Venom proteome of the Cape cobra (Naja nivea)

Commercially sourced venom pooled from several Cape cobras was digested with trypsin and analysed by label-free LC-MS/MS. Peptides were searched against all snake sequences in UniProt. Many hits are named after homologues from other Naja species because few sequences are available for this species. The Cape cobra belongs to the non-spitting Uraeus lineage, whose bites are mainly neurotoxic.

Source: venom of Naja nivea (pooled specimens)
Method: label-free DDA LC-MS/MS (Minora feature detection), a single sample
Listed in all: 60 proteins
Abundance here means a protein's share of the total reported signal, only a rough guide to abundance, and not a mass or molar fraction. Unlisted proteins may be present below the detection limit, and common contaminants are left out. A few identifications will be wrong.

| rank | id | protein | abundance (ppm) |
| --- | --- | --- | --- |
| 1 | P01456 | Cytotoxin 1 | 490000 |
| 2 | P01462 | Cytotoxin 2 | 230000 |
| 3 | P00986 | Kunitz-type serine protease inhibitor 2 | 45000 |
| 4 | P01390 | Long neurotoxin 1 | 36000 |
| 5 | P01421 | Short neurotoxin 4 | 34000 |
| 6 | P01463 | Cytotoxin 2 | 29000 |
| 7 | P25675 | Short neurotoxin 2 | 25000 |
| 8 | P62394 | Cytotoxin 11 | 18000 |
| 9 | P01458 | Cytotoxin 3 | 18000 |
| 10 | P01468 | Cytotoxin 1 | 15000 |
| 11 | P01400 | Weak toxin S4C11 | 15000 |
| 12 | P01399 | Weak toxin CM-13b | 5300 |
| 13 | P14541 | Cytotoxin homolog | 4600 |
| 14 | P01401 | Weak toxin CM-11 | 3600 |
| 15 | P61899 | Venom nerve growth factor | 2800 |
| 16 | P01461 | Cytotoxin 4 | 2300 |
| 17 | A0A8C6Y1Y2 | ShKT domain-containing protein | 2300 |
| 18 | P01453 | Cytotoxin 10 | 1700 |
| 19 | P01452 | Cytotoxin 4 | 1600 |
| 20 | P82885 | Thaicobrin | 1600 |
| 21 | Q5YF89 | Venom nerve growth factor 2 | 1400 |
| 22 | P01455 | Cytotoxin 1 | 1300 |
| 23 | Q7T1K6 | Cysteine-rich venom protein natrin-1 | 1100 |
| 24 | Q9PVK7 | Zinc metalloproteinase-disintegrin-like cobrin | 1100 |
| 25 | P25680 | Weak toxin CM-10 | 1100 |
| 26 | Q9W717 | Neurotoxin-like protein NTL2 | 850 |
| 27 | A0A8C6XFM5 | Uncharacterized protein | 810 |
| 28 | P01423 | Short neurotoxin 2 | 710 |
| 29 | Q91132 | Cobra venom factor | 620 |
| 30 | P0DL15 | Cysteine-rich venom protein annuliferin-b | 460 |
| 31 | Q9YGJ6 | Alpha-neurotoxin NTX-1 | 420 |
| 32 | A0A2I4HXH5 | Snake venom 5'-nucleotidase | 400 |
| 33 | A0A8C6XIZ9 | Uncharacterized protein | 350 |
| 34 | A0A2D0TC04 | Venom phosphodiesterase | 290 |
| 35 | A0A8C6V9N4 | L-amino-acid oxidase | 260 |
| 36 | A0A8C7E3T9 | SCP domain-containing protein | 170 |
| 37 | TNFRSF11B | TNF receptor superfamily member 11b | 160 |
| 38 | A0A8C6X9A7 | Endonuclease domain-containing 1 protein | 150 |
| 39 | P83345 | Cytotoxin sagitoxin | 130 |
| 40 | P29181 | Weak neurotoxin 7 | 100 |
| 41 | P01442 | Cytotoxin 2 | 94 |
| 42 | Q10749 | Snake venom metalloproteinase-disintegrin-like mocarhagin | 64 |
| 43 | A0A8C7E0P1 | phospholipase A2 | 54 |
| 44 | D5LMJ3 | Zinc metalloproteinase-disintegrin-like atrase-A | 41 |
| 45 | D3TTC1 | Zinc metalloproteinase-disintegrin-like kaouthiagin-like | 39 |
| 46 | A0A8C6XYH4 | Glutathione peroxidase | 38 |
| 47 | A0A8C7DVT3 | 5'-nucleotidase | 34 |
| 48 | ACHE | Acetylcholinesterase (Cartwright blood group) | 29 |
| 49 | P60589 | Nawaprin | 28 |
| 50 | A0A8C7E4H5 | Complement C3 | 27 |
| 51 | P0DUG4 | Phospholipase A2 TI-Nh | 24 |
| 52 | A0A8C7DXB0 | Complement C3 | 17 |
| 53 | A0A8C6XIQ9 | Uncharacterized protein | 9.5 |
| 54 | P0DL16 | Cysteine-rich venom protein mossambin | 9.1 |
| 55 | P86540 | Cytotoxin 8 | 5.4 |
| 56 | A0A8C7E4F1 | Uncharacterized protein | 5.3 |
| 57 | A0A8C6VSX0 | Ig-like domain-containing protein | 3.7 |
| 58 | P01391 | Alpha-cobratoxin | 1.8 |
| 59 | P01451 | Cytotoxin 1 | 1.7 |
| 60 | A0A8C6Y103 | Ig-like domain-containing protein | 1.3 |

Three-finger toxins dominate, led by two cytotoxins, with long and short neurotoxins and a Kunitz-type serine protease inhibitor also prominent. Phospholipase A2s appear only at trace levels, consistent with low PLA2 content across the Uraeus cobras. Names reflect the best-matching homologue from related snakes and may not resolve individual isoforms.